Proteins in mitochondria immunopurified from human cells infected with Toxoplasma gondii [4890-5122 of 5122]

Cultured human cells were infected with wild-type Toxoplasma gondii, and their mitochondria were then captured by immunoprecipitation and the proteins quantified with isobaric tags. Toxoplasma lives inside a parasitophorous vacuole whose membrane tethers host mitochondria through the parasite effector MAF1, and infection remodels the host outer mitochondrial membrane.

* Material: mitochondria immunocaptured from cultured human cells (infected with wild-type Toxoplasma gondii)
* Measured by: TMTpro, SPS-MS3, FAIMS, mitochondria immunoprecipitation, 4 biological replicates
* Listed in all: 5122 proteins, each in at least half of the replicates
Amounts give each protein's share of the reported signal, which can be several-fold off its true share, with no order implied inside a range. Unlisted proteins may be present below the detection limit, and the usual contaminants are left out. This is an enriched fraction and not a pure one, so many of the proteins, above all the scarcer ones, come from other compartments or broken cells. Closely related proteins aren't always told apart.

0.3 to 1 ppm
* Arf-GAP with coiled-coil, ANK repeat and PH domain-containing protein 2 (ACAP2) from Homo sapiens  usual location: cell membrane and endosome membrane
* Adenylate cyclase type 9 (ADCY9) from Homo sapiens  usual location: cell membrane
* Alpha-adducin (ADD1) from Homo sapiens  usual location: cytoplasm and cytoskeleton
* Adiponectin receptor protein 1 (ADIPOR1) from Homo sapiens  usual location: cell membrane
* LIM domain-containing protein ajuba (AJUBA) from Homo sapiens  usual location: cytoplasm and cytoskeleton
* Anaphase-promoting complex subunit 1 (ANAPC1) from Homo sapiens
* Ankyrin repeat domain-containing protein 17 (ANKRD17) from Homo sapiens  usual location: cytoplasm and nucleus
* DCC-interacting protein 13-alpha (APPL1) from Homo sapiens  usual location: early endosome membrane and nucleus
* Adenine phosphoribosyltransferase (APRT) from Homo sapiens  usual location: cytoplasm
* Rho guanine nucleotide exchange factor 7 (ARHGEF7) from Homo sapiens  usual location: cell junction and focal adhesion
* Cyclic AMP-dependent transcription factor ATF-6 beta (ATF6B) from Homo sapiens  usual location: endoplasmic reticulum and nucleus
* Bromodomain adjacent to zinc finger domain protein 2A (BAZ2A) from Homo sapiens  usual location: nucleus and nucleolus
* BLOC-1-related complex subunit 6 (BORCS6) from Homo sapiens  usual location: lysosome
* Golgi-resident adenosine 3',5'-bisphosphate 3'-phosphatase (BPNT2) from Homo sapiens  usual location: Golgi
* Uncharacterized protein C19orf47 (C19orf47) from Homo sapiens
* Calcineurin-binding protein cabin-1 (CABIN1) from Homo sapiens  usual location: nucleus
* Cell division cycle protein 23 homolog (CDC23) from Homo sapiens
* Chromatin assembly factor 1 subunit B (CHAF1B) from Homo sapiens  usual location: nucleus and cytoplasm
* Chromodomain-helicase-DNA-binding protein 8 (CHD8) from Homo sapiens  usual location: nucleus
* Chondroitin sulfate synthase 1 (CHSY1) from Homo sapiens  usual location: Golgi and secreted
* Disheveled-associated activator of morphogenesis 1 (DAAM1) from Homo sapiens  usual location: cytoplasm and cytoskeleton
* ATP-dependent RNA helicase DDX1 (DDX1) from Homo sapiens  usual location: nucleus and cytoplasm
* Pre-mRNA-splicing factor ATP-dependent RNA helicase PRP16 (DHX38) from Homo sapiens  usual location: nucleus
* Exosome complex exonuclease RRP44 (DIS3) from Homo sapiens  usual location: cytoplasm and nucleus
* Dr1-associated corepressor (DRAP1) from Homo sapiens  usual location: nucleus
* ER degradation-enhancing alpha-mannosidase-like protein 2 (EDEM2) from Homo sapiens  usual location: endoplasmic reticulum
* Eukaryotic translation initiation factor 3 subunit B (EIF3B) from Homo sapiens  usual location: cytoplasm and stress granule
* Epidermal growth factor receptor substrate 15-like 1 (EPS15L1) from Homo sapiens  usual location: cell membrane and nucleus
* Steroid hormone receptor ERR1 (ESRRA) from Homo sapiens  usual location: nucleus and cytoplasm
* RNA 2'-O-methyltransferase FBLL1 (FBLL1) from Homo sapiens  usual location: nucleus and nucleolus
* F-BAR domain only protein 2 (FCHO2) from Homo sapiens  usual location: membrane and clathrin-coated pit
* Plasma alpha-L-fucosidase (FUCA2) from Homo sapiens  usual location: secreted
* PDZ domain-containing protein GIPC1 (GIPC1) from Homo sapiens  usual location: cytoplasm and membrane
* Protein Aster-B (GRAMD1B) from Homo sapiens  usual location: endoplasmic reticulum and cell membrane
* Transcription initiation factor IIA subunit 1 (GTF2A1) from Homo sapiens  usual location: nucleus
* Beta-hexosaminidase subunit beta (HEXB) from Homo sapiens  usual location: lysosome and cytoplasmic vesicle
* Protein HGH1 homolog (HGH1) from Homo sapiens
* Heparan sulfate 2-O-sulfotransferase 1 (HS2ST1) from Homo sapiens  usual location: Golgi
* Hsp70-binding protein 1 (HSPBP1) from Homo sapiens
* Protein IMPACT (IMPACT) from Homo sapiens  usual location: cytoplasm
* Immunity-related GTPase family Q protein (IRGQ) from Homo sapiens  usual location: lysosome and cytoplasmic vesicle
* Insulin receptor substrate 2 (IRS2) from Homo sapiens  usual location: cytoplasm and cytosol
* Intersectin-1 (ITSN1) from Homo sapiens  usual location: endomembrane system and synapse
* Dyslexia-associated protein KIAA0319-like protein (KIAA0319L) from Homo sapiens  usual location: cytoplasmic granule membrane and Golgi
* Kinesin-like protein KIF1B (KIF1B) from Homo sapiens  usual location: cytoplasm and cytoskeleton
* Histone-lysine N-methyltransferase 2D (KMT2D) from Homo sapiens  usual location: nucleus
* Protein KTI12 homolog (KTI12) from Homo sapiens
* Low-density lipoprotein receptor-related protein 10 (LRP10) from Homo sapiens  usual location: membrane and coated pit
* Leucine-rich repeat and WD repeat-containing protein 1 (LRWD1) from Homo sapiens  usual location: nucleus and chromosome
* U7 snRNA-associated Sm-like protein LSm11 (LSM11) from Homo sapiens  usual location: nucleus
* Methionine adenosyltransferase 2 subunit beta (MAT2B) from Homo sapiens
* Methyl-CpG-binding domain protein 1 (MBD1) from Homo sapiens  usual location: nucleus and chromosome
* Mini-chromosome maintenance complex-binding protein (MCMBP) from Homo sapiens  usual location: nucleus
* Methionine aminopeptidase 1 (METAP1) from Homo sapiens  usual location: cytoplasm
* DNA mismatch repair protein Mlh1 (MLH1) from Homo sapiens  usual location: nucleus and chromosome
* Myc proto-oncogene protein (MYC) from Homo sapiens  usual location: nucleus and nucleoplasm
* Nucleus accumbens-associated protein 1 (NACC1) from Homo sapiens  usual location: nucleus and cytoplasm
* Ribosome quality control complex subunit NEMF (NEMF) from Homo sapiens  usual location: cytoplasm and cytosol
* NF-kappa-B inhibitor epsilon (NFKBIE) from Homo sapiens  usual location: cytoplasm
* NHL repeat-containing protein 2 (NHLRC2) from Homo sapiens  usual location: cytoplasm and cytosol
* Nucleoporin Nup37 (NUP37) from Homo sapiens  usual location: chromosome and centromere
* Partner and localizer of BRCA2 (PALB2) from Homo sapiens  usual location: nucleus
* Sister chromatid cohesion protein PDS5 homolog A (PDS5A) from Homo sapiens  usual location: nucleus
* Phosphoribosylformylglycinamidine synthase (PFAS) from Homo sapiens  usual location: cytoplasm
* PHD finger protein 14 (PHF14) from Homo sapiens  usual location: nucleus and chromosome
* Membrane-associated tyrosine- and threonine-specific cdc2-inhibitory kinase (PKMYT1) from Homo sapiens  usual location: endoplasmic reticulum and Golgi
* Serine/threonine-protein kinase N1 (PKN1) from Homo sapiens  usual location: cytoplasm and nucleus
* DNA polymerase delta catalytic subunit (POLD1) from Homo sapiens  usual location: nucleus
* DNA-directed RNA polymerase II subunit GRINL1A (POLR2M) from Homo sapiens  usual location: nucleus
* Serine/threonine-protein phosphatase PP1-alpha catalytic subunit (PPP1CA) from Homo sapiens  usual location: cytoplasm and nucleus
* Protein PRR14L (PRR14L) from Homo sapiens
* Homologous-pairing protein 2 homolog (PSMC3IP) from Homo sapiens  usual location: nucleus
* Proteasome activator complex subunit 2 (PSME2) from Homo sapiens
* Polypyrimidine tract-binding protein 3 (PTBP3) from Homo sapiens
* Rab GTPase-binding effector protein 2 (RABEP2) from Homo sapiens  usual location: cytoplasm and early endosome
* Ras-related C3 botulinum toxin substrate 1 (RAC1) from Homo sapiens  usual location: cell membrane and melanosome
* Required for excision 1-B domain-containing protein (REX1BD) from Homo sapiens
* RING finger protein 214 (RNF214) from Homo sapiens
* Retinoic acid receptor RXR-alpha (RXRA) from Homo sapiens  usual location: nucleus and cytoplasm
* Suppressor APC domain-containing protein 2 (SAPCD2) from Homo sapiens  usual location: cytoplasm and nucleus
* Store-operated calcium entry-associated regulatory factor (SARAF) from Homo sapiens  usual location: endoplasmic reticulum
* S phase cyclin A-associated protein in the endoplasmic reticulum (SCAPER) from Homo sapiens  usual location: endoplasmic reticulum and nucleus
* Syntenin-1 (SDCBP) from Homo sapiens  usual location: cell junction and focal adhesion
* Selenoprotein K (SELENOK) from Homo sapiens  usual location: endoplasmic reticulum and cell membrane
* Adapter SH3BGRL (SH3BGRL) from Homo sapiens  usual location: cytoplasm and cytosol
* Zinc transporter ZIP11 (SLC39A11) from Homo sapiens  usual location: cell membrane and nucleus
* SWI/SNF-related matrix-associated actin-dependent regulator of chromatin subfamily A containing DEAD/H box 1 (SMARCAD1) from Homo sapiens  usual location: nucleus and chromosome
* SNARE-associated protein Snapin (SNAPIN) from Homo sapiens  usual location: membrane and cytoplasm
* Testican-1 (SPOCK1) from Homo sapiens  usual location: secreted and extracellular space
* Double-stranded RNA-binding protein Staufen homolog 2 (STAU2) from Homo sapiens  usual location: cytoplasm and nucleus
* Stonin-2 (STON2) from Homo sapiens  usual location: cytoplasm and membrane
* Putative alternative splicing type 3 and (TGGT1_210980) from Toxoplasma gondii
* Uncharacterized protein (TGGT1_212725) from Toxoplasma gondii
* K Homology domain-containing protein (TGGT1_212980) from Toxoplasma gondii
* RAP domain-containing protein (TGGT1_214750) from Toxoplasma gondii
* NADPH--hemoprotein reductase (TGGT1_219630) from Toxoplasma gondii
* tRNA binding domain-containing protein (TGGT1_223140) from Toxoplasma gondii
* AP2 domain transcription factor AP2X-4 (TGGT1_224050) from Toxoplasma gondii
* Transmembrane protein (TGGT1_226450) from Toxoplasma gondii
* Kelch repeat-containing protein (TGGT1_229000) from Toxoplasma gondii
* Cyclin-dependent kinase 2 homolog (TGGT1_229020) from Toxoplasma gondii
* Sarcalumenin/eps15 family protein (TGGT1_231210) from Toxoplasma gondii
* Casein kinase substrate phosphoprotein PP28 domain-containing protein (TGGT1_234310) from Toxoplasma gondii
* Uncharacterized protein (TGGT1_244690) from Toxoplasma gondii
* Pentatricopeptide repeat domain-containing protein (TGGT1_252210) from Toxoplasma gondii
* Vacuolar import/degradation Vid27 C-terminal domain-containing protein (TGGT1_252510) from Toxoplasma gondii
* RNA helicase (TGGT1_253090) from Toxoplasma gondii
* Na+/H+ exchanger NHE1 (TGGT1_259200B) from Toxoplasma gondii
* Noc2p family protein (TGGT1_260320) from Toxoplasma gondii
* Cg8 family protein (TGGT1_262640) from Toxoplasma gondii
* Inositol polyphosphate kinase (TGGT1_269060) from Toxoplasma gondii
* HECT-domain (Ubiquitin-transferase) domain-containing protein (TGGT1_280660) from Toxoplasma gondii
* Putative dihydrolipoamide acyltransferase (TGGT1_285680) from Toxoplasma gondii
* Putative nucleosome assembly protein (NAP) (TGGT1_288630) from Toxoplasma gondii
* Tetratricopeptide repeat-containing protein (TGGT1_294898) from Toxoplasma gondii
* Putative elongation factor 1-gamma (TGGT1_300140) from Toxoplasma gondii
* Uncharacterized protein (TGGT1_305510) from Toxoplasma gondii
* Succinate--CoA ligase [ADP-forming] subunit beta, mitochondrial (TGGT1_309752) from Toxoplasma gondii
* AP2 domain transcription factor AP2XI-2 (TGGT1_310900) from Toxoplasma gondii
* Transmembrane protein (TGGT1_313070) from Toxoplasma gondii
* Putative atp synthase F1, epsilon subunit (TGGT1_314820) from Toxoplasma gondii
* Uncharacterized protein (TGGT1_320010) from Toxoplasma gondii
* DNA sliding clamp PCNA (TGGT1_320110) from Toxoplasma gondii
* Cytotoxic granule associated RNA binding protein TIA1 (TIA1) from Homo sapiens  usual location: nucleus and cytoplasm
* Tumor necrosis factor alpha-induced protein 2 (TNFAIP2) from Homo sapiens
* TNFAIP3-interacting protein 2 (TNIP2) from Homo sapiens  usual location: cytoplasm and nucleus
* Trinucleotide repeat-containing gene 6A protein (TNRC6A) from Homo sapiens  usual location: cytoplasm and p-body
* Tensin-3 (TNS3) from Homo sapiens  usual location: cell junction and focal adhesion
* E3 ubiquitin-protein ligase TRIM41 (TRIM41) from Homo sapiens  usual location: cytoplasm and nucleus
* E3 ubiquitin-protein ligase TRIM56 (TRIM56) from Homo sapiens  usual location: cytoplasm
* tRNA-splicing endonuclease subunit Sen34 (TSEN34) from Homo sapiens  usual location: nucleus and nucleolus
* Protein tweety homolog 3 (TTYH3) from Homo sapiens  usual location: cell membrane
* E3 ubiquitin-protein ligase UBR5 (UBR5) from Homo sapiens  usual location: nucleus and cytoplasm
* Cytochrome b-c1 complex subunit 9 (UQCR10) from Homo sapiens  usual location: mitochondrion
* Pre-mRNA-splicing factor SYF1 (XAB2) from Homo sapiens  usual location: nucleus
* Zinc finger protein 362 (ZNF362) from Homo sapiens  usual location: nucleus
* Zinc finger protein 460 (ZNF460) from Homo sapiens  usual location: nucleus
* Zinc finger protein 579 (ZNF579) from Homo sapiens  usual location: nucleus
* Zinc finger protein 655 (ZNF655) from Homo sapiens  usual location: nucleus
* Zinc finger and SCAN domain-containing protein 12 (ZSCAN12) from Homo sapiens  usual location: nucleus

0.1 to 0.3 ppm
* Acyl-CoA dehydrogenase family member 11 (ACAD11)  usual location: peroxisome and mitochondrion
* Acylphosphatase-2 (ACYP2)
* Serine/threonine-protein phosphatase 6 regulatory ankyrin repeat subunit C (ANKRD52)
* Serine/threonine-protein kinase A-Raf (ARAF)
* Rho guanine nucleotide exchange factor 18 (ARHGEF18)  usual location: cytoplasm and cytoskeleton
* Renin receptor (ATP6AP2)  usual location: endoplasmic reticulum and lysosome
* B9 domain-containing protein 1 (B9D1)  usual location: cytoplasm and cytoskeleton
* BAG family molecular chaperone regulator 4 (BAG4)  usual location: cytoplasm
* Brain-enriched guanylate kinase-associated protein (BEGAIN)  usual location: cytoplasm and membrane
* Lys-63-specific deubiquitinase BRCC36 (BRCC3)  usual location: nucleus and cytoplasm
* Multifunctional protein CAD (CAD)  usual location: cytoplasm and nucleus
* Metal transporter CNNM3 (CNNM3)  usual location: cell membrane
* Conserved oligomeric Golgi complex subunit 3 (COG3)  usual location: Golgi
* Collagen alpha-1(II) chain (COL2A1)  usual location: secreted and extracellular space
* Cleavage stimulation factor subunit 3 (CSTF3)  usual location: nucleus
* Protein dispatched homolog 1 (DISP1)  usual location: membrane
* Aspartyl aminopeptidase (DNPEP)  usual location: cytoplasm
* Desmocollin-2 (DSC2)  usual location: cell membrane and cell junction
* Proteasome adapter and scaffold protein ECM29 (ECPAS)  usual location: endoplasmic reticulum and endosome
* Histone-lysine N-methyltransferase EHMT2 (EHMT2)  usual location: nucleus and chromosome
* Exonuclease 1 (EXO1)  usual location: nucleus
* FK506-binding protein 15 (FKBP15)  usual location: cytoplasm and cell projection
* Furin (FURIN)  usual location: Golgi and cell membrane
* GRIP and coiled-coil domain-containing protein 1 (GCC1)  usual location: cytoplasm and Golgi
* mRNA export factor GLE1 (GLE1)  usual location: nucleus and cytoplasm
* G protein-coupled receptor kinase 6 (GRK6)  usual location: membrane
* General transcription factor 3C polypeptide 3 (GTF3C3)  usual location: nucleus
* Heat shock-related 70 kDa protein 2 (HSPA2)  usual location: cytoplasm and cytoskeleton
* Interferon-induced protein with tetratricopeptide repeats 5 (IFIT5)  usual location: cell projection and ruffle membrane
* Protein Jumonji (JARID2)  usual location: nucleus
* KN motif and ankyrin repeat domain-containing protein 4 (KANK4)  usual location: cytoplasm
* Centrosomal protein kizuna (KIZ)  usual location: cytoplasm and cytoskeleton
* Importin subunit alpha-7 (KPNA6)
* Lipoma-preferred partner (LPP)  usual location: nucleus and cytoplasm
* Mdm2-binding protein (MTBP)
* Protein MTSS 2 (MTSS2)  usual location: cytoplasm and cell projection
* NCK-interacting protein with SH3 domain (NCKIPSD)  usual location: nucleus
* Neuronal calcium sensor 1 (NCS1)  usual location: Golgi and postsynaptic density
* Cytosolic Fe-S cluster assembly factor NUBP2 (NUBP2)  usual location: nucleus and cytoplasm
* Peroxisome biogenesis factor 10 (PEX10)  usual location: peroxisome
* Membrane-associated phosphatidylinositol transfer protein 1 (PITPNM1)  usual location: cytoplasm and Golgi
* Protein kinase (pk)
* Pleckstrin homology domain-containing family G member 2 (PLEKHG2)
* Pseudouridylate synthase 7 homolog (PUS7)  usual location: nucleus
* Ras association domain-containing protein 7 (RASSF7)  usual location: cytoplasm and cytoskeleton
* RB-associated KRAB zinc finger protein (RBAK)  usual location: nucleus
* Rho family-interacting cell polarization regulator 1 (RIPOR1)  usual location: cytoplasm and Golgi
* Regulator of microtubule dynamics protein 2 (RMDN2)  usual location: membrane and cytoplasm
* Kanadaptin (SLC4A1AP)  usual location: nucleus and cytoplasm
* SPRY domain-containing protein 3 (SPRYD3)
* Signal transducer and activator of transcription 3 (STAT3)  usual location: cytoplasm and nucleus
* Symplekin (SYMPK)  usual location: cytoplasm and cytoskeleton
* Teneurin-3 (TENM3)  usual location: cell membrane and cell projection
* Uncharacterized protein (TGGT1_202010) from Toxoplasma gondii
* RRP12 HEAT domain-containing protein (TGGT1_202980) from Toxoplasma gondii
* Uncharacterized protein (TGGT1_216210) from Toxoplasma gondii
* TAP42 family protein (TGGT1_218250) from Toxoplasma gondii
* 14-3-3 superfamily protein (TGGT1_227952) from Toxoplasma gondii
* LsmAD domain-containing protein (TGGT1_231440) from Toxoplasma gondii
* Transmembrane protein (TGGT1_232000) from Toxoplasma gondii
* Replication factor C subunit 1 (TGGT1_235170) from Toxoplasma gondii
* LEM3/CDC50 family protein (TGGT1_247380) from Toxoplasma gondii
* POPLD (NUC188) domain-containing protein (TGGT1_254730) from Toxoplasma gondii
* Peptidyl-prolyl cis-trans isomerase (TGGT1_258930) from Toxoplasma gondii
* Thioredoxin domain-containing protein (TGGT1_269950) from Toxoplasma gondii
* Putative phosphate carrier (TGGT1_278990) from Toxoplasma gondii
* Bacterial alpha-2-macroglobulin MG10 domain-containing protein (TGGT1_288000) from Toxoplasma gondii
* Transmembrane protein (TGGT1_288245) from Toxoplasma gondii
* EGF family domain-containing protein (TGGT1_294330) from Toxoplasma gondii
* Protein timeless homolog (TIMELESS)  usual location: nucleus and chromosome
* Transmembrane 7 superfamily member 3 (TM7SF3)  usual location: cell membrane
* TRAF3-interacting protein 1 (TRAF3IP1)  usual location: cytoplasm and cytoskeleton
* Trafficking protein particle complex subunit 12 (TRAPPC12)  usual location: endoplasmic reticulum and nucleus
* Ubiquitin-conjugating enzyme E2 A (UBE2A)  usual location: late endosome and lysosome
* E3 ubiquitin-protein ligase UBR4 (UBR4)  usual location: cytoplasm and cytoskeleton
* Ubiquitin carboxyl-terminal hydrolase 1 (USP1)  usual location: nucleus
* Vacuolar protein sorting-associated protein 28 homolog (VPS28)  usual location: cell membrane and late endosome membrane
* WD repeat-containing protein 3 (WDR3)  usual location: nucleus and nucleolus
* Exportin-1 (XPO1)  usual location: cytoplasm and nucleus
* Zinc finger protein 30 homolog (ZFP30)  usual location: nucleus
* Zinc finger protein 189 (ZNF189)  usual location: nucleus
* Zinc finger protein 446 (ZNF446)  usual location: nucleus
* Zinc finger protein 584 (ZNF584)  usual location: nucleus

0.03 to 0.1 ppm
* Coiled-coil and C2 domain-containing protein 1B (CC2D1B)  usual location: nucleus
* Protein c-Fos (FOS)  usual location: nucleus and endoplasmic reticulum
* ADP-ribosylation factor-binding protein GGA2 (GGA2)  usual location: Golgi and endosome membrane
* Histone deacetylase 7 (HDAC7)  usual location: nucleus and cytoplasm
* Protein Hook homolog 2 (HOOK2)  usual location: cytoplasm and cytoskeleton
* KIF-binding protein (KIFBP)  usual location: cytoplasm and cytoskeleton
* Nuclear protein localization protein 4 homolog (NPLOC4)  usual location: cytoplasm and cytosol
* Urokinase-type plasminogen activator (PLAU)  usual location: secreted
* Transmembrane protein (TGGT1_305270) from Toxoplasma gondii
* PWI domain-containing protein (TGGT1_311160) from Toxoplasma gondii